TCDM_00045 – Transmembrane protein, Trypanosoma cruzi [V5DUI0]

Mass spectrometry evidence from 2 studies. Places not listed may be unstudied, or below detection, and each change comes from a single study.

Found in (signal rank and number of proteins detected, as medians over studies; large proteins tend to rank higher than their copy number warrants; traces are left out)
- cultured cells [no. 800 of 3400 (2 studies, 760 to 850)]

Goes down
- metacyclic trypomastigotes vs epimastigotes — Trypanosoma cruzi Sylvio X10 metacyclic trypomastigotes purified from culture vs Trypanosoma cruzi Sylvio X10 epimastigotes from axenic culture — 1.8-fold (n=4)
- amastigotes vs epimastigotes — Trypanosoma cruzi Sylvio X10 amastigotes purified from infected H9-C2 cardiomyocyte cultures vs Trypanosoma cruzi Sylvio X10 epimastigotes from axenic culture — 7-fold (n=4)
- cell-derived trypomastigotes vs epimastigotes — Trypanosoma cruzi Sylvio X10 cell culture-derived trypomastigotes from infected H9-C2 cardiomyocyte cultures vs Trypanosoma cruzi Sylvio X10 epimastigotes from axenic culture — 3.8-fold (n=4)